**40S ribosomal protein S16 (APZ42_033118) in Daphnia magna**

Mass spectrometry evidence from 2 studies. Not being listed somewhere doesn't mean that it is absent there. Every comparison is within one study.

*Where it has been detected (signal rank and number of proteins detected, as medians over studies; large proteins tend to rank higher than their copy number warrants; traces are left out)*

• whole body; rank 140 of 4400 (1 study)
• gut; rank 170 of 5000 (1 study)
• whole organism; rank 210 of 2300 (1 study)